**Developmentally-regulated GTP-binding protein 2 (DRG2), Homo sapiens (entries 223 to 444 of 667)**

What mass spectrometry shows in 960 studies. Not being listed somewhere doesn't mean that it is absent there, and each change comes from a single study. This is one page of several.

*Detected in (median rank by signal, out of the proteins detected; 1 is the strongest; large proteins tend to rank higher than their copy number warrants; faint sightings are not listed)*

luminal progenitor cells [rank 2100 of 5800 (1 study)]
NCI-H292 cells [rank 2100 of 6000 (1 study)]
kidney [rank 1800 of 4500 (3 studies, 1800 to 2000)]
tear fluid [rank 1500 of 3100 (3 studies, 1200 to 1900)]
HUVEC-CS cells [rank 2100 of 5900 (1 study)]
AML cells [rank 2100 of 5700 (3 studies, 1400 to 2200)]
myoblasts [rank 1600 of 3400 (1 study)]
skeletal muscle [rank 1800 of 4200 (5 studies, 1200 to 2400)]
LS1034 cells [rank 2500 of 7900 (1 study)]
MelJuSo cells [rank 2300 of 6700 (1 study)]
induced pluripotent stem cells [rank 2400 of 7300 (17 studies, middle half 1500 to 3000)]
pleura [rank 2100 of 5500 (1 study)]
pheochromocytoma cells [rank 1700 of 3600 (1 study)]
teratoma [rank 1600 of 3400 (1 study)]
iPSC-derived myoblasts [rank 2100 of 5700 (1 study)]
HEK293A cells [rank 1900 of 4400 (1 study)]
Ewing sarcoma cells [rank 2400 of 7300 (1 study)]
HepG2 cells [rank 2200 of 6200 (19 studies, middle half 1800 to 2600)]
soleus muscle [rank 1900 of 4700 (2 studies, 1300 to 2600)]
Huh-7 Lunet cells [rank 1500 of 2700 (1 study)]
TEX cells [rank 2300 of 6800 (1 study)]
medulloblastoma tumor [rank 2600 of 8300 (1 study)]
iPSC-derived cardiac cells [rank 2400 of 6800 (1 study)]
leukemic stem/progenitor cells [rank 2500 of 7800 (1 study)]
A549-ACE2 cells [rank 2200 of 5700 (3 studies, 2100 to 3300)]
induced neurons [rank 2400 of 6700 (4 studies, 1900 to 3100)]
HMEC-1 cells [rank 1700 of 3300 (1 study)]
MO3.13 cells [rank 1600 of 3200 (1 study)]
prostate tumor orthograft (Homo sapiens with Mus musculus) [rank 1600 of 3000 (1 study)]
EOL-1 cells [rank 2200 of 5900 (1 study)]
liver spheroids [rank 2200 of 5900 (1 study)]
cytotrophoblast progenitor cells [rank 1600 of 2900 (1 study)]
dental pulp stem cells [rank 1900 of 4400 (1 study)]
NIH:OVCAR-3 cells [rank 2000 of 4900 (1 study)]
adrenal gland [rank 2300 of 6300 (3 studies, 2300 to 3600)]
bone marrow mesenchymal stromal cells [rank 2000 of 4800 (2 studies, 1600 to 2400)]
GSC456 glioblastoma stem cells [rank 2400 of 7000 (1 study)]
heart left ventricle [rank 2400 of 6800 (2 studies, 2300 to 2500)]
iPSC-derived neuronal cells [rank 2500 of 7600 (1 study)]
platelets [rank 1700 of 3500 (3 studies, 1700 to 1800)]
iPSC-derived dopaminergic neurons [rank 2700 of 8800 (1 study)]
epidermis [rank 1500 of 2600 (1 study)]
HPNE cells [rank 2100 of 4900 (1 study)]
coronary artery endothelial cells [rank 2000 of 4800 (1 study)]
iPSC-derived neural cells [rank 2700 of 8300 (1 study)]
U251 cells [rank 2200 of 5400 (3 studies, 850 to 2300)]
exocrine pancreas parenchyma [rank 2200 of 5900 (1 study)]
WaGa cells (Homo sapiens with Merkel cell polyomavirus) [rank 1900 of 4200 (1 study)]
cartilage chondrocytes [rank 1600 of 3100 (1 study)]
Huh7 cells (Homo sapiens with Severe acute respiratory syndrome coronavirus 2) [rank 2300 of 5900 (2 studies, 1900 to 2600)]
Calu-3 cells [rank 2500 of 7400 (2 studies, 2100 to 2900)]
A549-ACE2 cells (Homo sapiens with Severe acute respiratory syndrome coronavirus 2) [rank 2200 of 5700 (3 studies, 1900 to 3100)]
JJN-3 cells [rank 2700 of 8400 (1 study)]
HPAC cells [rank 2300 of 6100 (1 study)]
SUM159PT cells [rank 2200 of 5600 (5 studies, 1100 to 3300)]
naive T cells [rank 2200 of 5400 (1 study)]
RPE1 cells [rank 2000 of 4600 (3 studies, 1800 to 2800)]
neuroepithelial stem cells [rank 1700 of 3200 (1 study)]
HT-29 cells [rank 2700 of 8300 (4 studies, 1800 to 3200)]
pancreas [rank 2300 of 6200 (3 studies, 2100 to 2600)]
N/TERT keratinocytes [rank 2000 of 4700 (1 study)]
DAOY cells [rank 2300 of 5900 (2 studies)]
cardiac endothelial cells [rank 2700 of 8400 (1 study)]
A549 cells (Homo sapiens with Severe acute respiratory syndrome coronavirus 2) [rank 2300 of 6000 (2 studies, 1600 to 3000)]
gingival fibroblasts (Homo sapiens with Human alphaherpesvirus 1) [rank 2100 of 5200 (1 study)]
SNU-387 cells [rank 2400 of 6300 (2 studies, 1400 to 3300)]
dermal lymphatic endothelial cells [rank 2000 of 4600 (1 study)]
embryoid bodies [rank 2500 of 7200 (1 study)]
OVCAR-8 cells [rank 2400 of 6300 (2 studies, 1800 to 3000)]
hematopoietic stem cells [rank 1800 of 3500 (1 study)]
osteosarcoma cells [rank 2500 of 7100 (1 study)]
colorectal cancer organoids [rank 2400 of 6300 (2 studies, 1500 to 3300)]
UT-7 cells [rank 2300 of 5900 (1 study)]
endothelial cells [rank 2000 of 4300 (1 study)]
lung adenocarcinoma cells [rank 2600 of 7100 (2 studies, 2100 to 3000)]
Merkel cell carcinoma xenograft tumor (Homo sapiens with Mus musculus) [rank 3100 of 11000 (1 study)]
NCI-H2030 cells [rank 2300 of 5600 (2 studies, 2100 to 2400)]
skin fibroblasts [rank 2000 of 4400 (7 studies, 1000 to 3900)]
kidney tubulointerstitium [rank 2500 of 6800 (1 study)]
SK-MEL-2 cells [rank 2500 of 6600 (1 study)]
SD-1 cells [rank 2300 of 5700 (1 study)]
THP-1 cells [rank 2400 of 6000 (11 studies, middle half 1800 to 2700)]
skeletal muscle myotubes [rank 1800 of 3600 (1 study)]
iPSC-derived neurons [rank 2500 of 6800 (6 studies, 450 to 2800)]
OKF6/TERT1 cells [rank 2000 of 4100 (1 study)]
triple-negative breast cancer cells [rank 1500 of 2300 (1 study)]
B cells [rank 2100 of 4900 (2 studies, 2000 to 2300)]
143B cells [rank 2100 of 4500 (1 study)]
breast tumor [rank 2100 of 4600 (5 studies, 1900 to 3200)]
A1847 cells [rank 2000 of 4400 (1 study)]
Panc 10.05 cells [rank 2300 of 5500 (1 study)]
RKO cells [rank 2400 of 5900 (7 studies, 780 to 3900)]
breast [rank 2500 of 6600 (2 studies, 2300 to 2700)]
cardiac fibroblasts [rank 1700 of 3200 (2 studies, 1500 to 1900)]
peripheral blood mononuclear cells [rank 2400 of 6100 (4 studies, 2300 to 2700)]
SK-OV-3 cells [rank 2100 of 4900 (2 studies, 1700 to 2600)]
right ventricle myocardium [rank 1600 of 2600 (1 study)]
A431 cells [rank 2400 of 6200 (4 studies, 1600 to 3900)]
VCaP cells [rank 2400 of 6300 (2 studies, 2000 to 2800)]
imBMEP-A cells [rank 1800 of 3500 (1 study)]
SiHa cells (Homo sapiens with Human papillomavirus type 16) [rank 1900 of 3900 (1 study)]
hCMEC/D3 cells [rank 2300 of 5500 (2 studies, 2200 to 2400)]
HCT116 cells [rank 2400 of 6000 (24 studies, middle half 2200 to 2800)]
OPM-2 cells [rank 2800 of 8100 (1 study)]
ARPE-19 cells [rank 2500 of 6600 (2 studies, 1800 to 3300)]
melanoma [rank 2700 of 7300 (3 studies, 800 to 2700)]
SK-N-BE(2) cells [rank 2500 of 6600 (2 studies, 2200 to 2800)]
brain endothelial cells [rank 2900 of 8500 (1 study)]
PC-3 and PC-3M cells [rank 1600 of 2600 (1 study)]
esophagus [rank 2400 of 5900 (2 studies, 2300 to 2500)]
medulloblastoma [rank 2800 of 7700 (2 studies, 2500 to 3000)]
THP-1 macrophages [rank 2300 of 5500 (6 studies, 1800 to 3000)]
memory T cells [rank 2300 of 5500 (1 study)]
lung endothelial cells [rank 2900 of 8500 (1 study)]
blood outgrowth endothelial cells [rank 2900 of 8300 (1 study)]
foreskin fibroblasts [rank 2300 of 5100 (2 studies, 2100 to 2400)]
left ventricle myocardium [rank 1700 of 2700 (2 studies, 1500 to 1800)]
hepatocyte-like cells [rank 1800 of 3300 (1 study)]
KYSE-270 cells [rank 2900 of 8300 (1 study)]
hepatic stellate cells [rank 2500 of 6400 (1 study)]
HT-1080 cells [rank 2300 of 5000 (5 studies, 1700 to 2500)]
A375 cells [rank 2500 of 6000 (12 studies, middle half 2000 to 2800)]
PANC-1 and stellate cell co-culture [rank 1500 of 2200 (1 study)]
cardiac organoids [rank 2300 of 5200 (2 studies, 1700 to 2900)]
BT-20 cells [rank 2500 of 6000 (2 studies, 2200 to 2800)]
MV4-11 cells [rank 2600 of 6300 (6 studies, 2100 to 3200)]
RCC4 cells [rank 2500 of 6300 (1 study)]
skin tumor [rank 2600 of 6500 (1 study)]
neural stem cells [rank 3000 of 8400 (2 studies, 2900 to 3000)]
LPS141 cells [rank 2600 of 6600 (1 study)]
22Rv1 cells [rank 2400 of 5600 (6 studies, 2000 to 2900)]
AGS cells [rank 2300 of 5300 (3 studies, 2300 to 2600)]
SK-N-SH cells (Homo sapiens with Severe acute respiratory syndrome coronavirus 2) [rank 2200 of 4600 (1 study)]
pancreatic tumor [rank 2900 of 8200 (2 studies, 2500 to 3400)]
pancreatic cancer cells [rank 2600 of 6300 (3 studies, 2300 to 2600)]
SCC13 cells [rank 2100 of 4400 (1 study)]
urothelial tumoroids [rank 2000 of 3800 (1 study)]
MKL-1 cells (Homo sapiens with Merkel cell polyomavirus) [rank 2000 of 3900 (1 study)]
PC-3 cells [rank 2500 of 5800 (10 studies, middle half 1800 to 2600)]
ML-2 cells [rank 2500 of 5800 (1 study)]
glioma stem cells [rank 3000 of 8500 (2 studies, 2800 to 3200)]
skeletal muscle fibers [rank 1600 of 2400 (1 study)]
SKM-1 cells [rank 2500 of 6000 (1 study)]
pancreatic neuroendocrine neoplasm [rank 2700 of 7000 (1 study)]
A549 cells (Homo sapiens with Human adenovirus C serotype 5) [rank 2400 of 5600 (1 study)]
pancreatic islets [rank 2200 of 4700 (3 studies, 1900 to 2600)]
NB4 cells [rank 2300 of 4900 (2 studies, 2200 to 2400)]
U937 cells [rank 2600 of 6100 (4 studies, 1700 to 3200)]
gastric cancer cell lines [rank 2800 of 7500 (1 study)]
pancreatic stellate cells [rank 2100 of 4200 (1 study)]
kidney cortex [rank 2200 of 4600 (2 studies, 2100 to 2300)]
HaCaT cells (Homo sapiens with Human alphaherpesvirus 1) [rank 2500 of 5800 (1 study)]
liver endothelial cells [rank 3000 of 8400 (1 study)]
NCI-H1650 cells [rank 1900 of 3300 (1 study)]
keratinocytes [rank 2100 of 4100 (6 studies, 1900 to 2800)]
A431/CCKBR cells [rank 2000 of 3500 (1 study)]
trophoblast stem cells [rank 2400 of 5200 (2 studies, 1900 to 2900)]
blood [rank 1900 of 3400 (1 study)]
Hs 578T cells [rank 2500 of 5600 (2 studies, 1500 to 3500)]
iPSC-derived macrophages [rank 2400 of 5300 (3 studies, 1200 to 6000)]
Flp-In T-REx 293 cells [rank 3000 of 8300 (1 study)]
cortical organoids [rank 2300 of 4900 (4 studies, 2000 to 3500)]
aortic endothelial cells [rank 2600 of 6100 (2 studies, 2400 to 2800)]
MUTZ-3 cells [rank 2100 of 4200 (1 study)]
AMO-1 cells [rank 2100 of 3900 (2 studies, 1700 to 2500)]
giant cell tumor of bone cells [rank 2800 of 7000 (1 study)]
liver metastasis [rank 2800 of 7000 (1 study)]
SH-SY5Y cells [rank 2900 of 7500 (11 studies, middle half 2400 to 3100)]
intermediate monocytes [rank 2100 of 4100 (1 study)]
urinary bladder [rank 1800 of 3100 (2 studies, 800 to 2900)]
granulosa cells [rank 2400 of 5200 (2 studies, 2000 to 2800)]
ovarian clear cell carcinoma cells [rank 2600 of 6100 (1 study)]
endothelial colony forming cells [rank 3000 of 8300 (1 study)]
MEL202 R625G-DEG cells [rank 3000 of 7900 (1 study)]
A549 cells (Homo sapiens with Influenza B virus) [rank 2400 of 5300 (1 study)]
kidney endothelial cells [rank 3100 of 8500 (1 study)]
prostate cancer cells [rank 3100 of 8400 (2 studies, 2800 to 3300)]
oral squamous cell carcinoma [rank 2300 of 4600 (1 study)]
MOLM-13 cells [rank 2600 of 5800 (3 studies, 2000 to 3000)]
Expi293F cells [rank 2000 of 3400 (1 study)]
lung [rank 3200 of 8800 (3 studies, 1900 to 3300)]
cardiac microtissue [rank 1900 of 3300 (1 study)]
colorectal tumor [rank 2400 of 5100 (4 studies, 2000 to 3200)]
HepaRG cells [rank 1700 of 2400 (1 study)]
brown adipocytes [rank 1900 of 3100 (1 study)]
germinal vesicle oocytes [rank 2600 of 6000 (1 study)]
DLD-1 cells [rank 2300 of 4600 (7 studies, 1800 to 3000)]
epidermis of skin equivalent [rank 2100 of 3700 (1 study)]
meibomian gland carcinoma cells [rank 2100 of 3800 (1 study)]
HEL92.1.7 cells [rank 2600 of 5800 (1 study)]
iPS cells [rank 2300 of 4300 (3 studies, 1900 to 2400)]
heart [rank 2300 of 4300 (2 studies, 2100 to 2500)]
PL-21 cells [rank 2600 of 5700 (1 study)]
SeAx cells [rank 2000 of 3500 (1 study)]
AC16 cells (Homo sapiens with Severe acute respiratory syndrome coronavirus 2) [rank 2300 of 4400 (1 study)]
iPSC-derived cardiomyocytes [rank 2700 of 6100 (6 studies, 1100 to 4500)]
bone marrow mesenchymal progenitor cells [rank 2000 of 3500 (1 study)]
WPMY-1 cells [rank 1900 of 3100 (1 study)]
ChiPS4 cells [rank 2200 of 3900 (1 study)]
HBEC3-KT cells [rank 2400 of 4600 (1 study)]
SW1990 cells [rank 2900 of 7000 (1 study)]
KG-1a cells [rank 2700 of 6000 (1 study)]
low-density neutrophils [rank 2000 of 3200 (1 study)]
iris [rank 1800 of 2800 (1 study)]
pancreatic stroma [rank 2600 of 5300 (1 study)]
OCI-AML2 cells [rank 2600 of 5200 (2 studies, 2000 to 3100)]
intestinal epithelial cell monolayers [rank 2600 of 5500 (1 study)]
tumor [rank 2800 of 6200 (1 study)]
ovarian tumor [rank 3000 of 7300 (3 studies, 1900 to 3300)]
astrocytes (Homo sapiens with Severe acute respiratory syndrome coronavirus 2) [rank 2600 of 5600 (1 study)]
interventricular septum [rank 2600 of 5400 (1 study)]
SET-2 cells [rank 2700 of 5900 (1 study)]
temporal cortex [rank 2500 of 4800 (2 studies, 2300 to 2600)]
LP-1 cells [rank 3200 of 8100 (1 study)]
HepAD38 cells [rank 2400 of 4400 (1 study)]
sonicate fluid [rank 1900 of 2700 (1 study)]
SK-MEL-239 cells [rank 2500 of 4700 (1 study)]
CD8+ T cells [rank 1900 of 2900 (1 study)]
prefrontal cortex [rank 3300 of 8500 (1 study)]
NCI-H838 cells [rank 2000 of 3100 (1 study)]
HFF-1 cells (Homo sapiens with Human betaherpesvirus 5) [rank 2600 of 5100 (1 study)]
stem cell-derived cardiomyocyte aggregates [rank 2300 of 4000 (1 study)]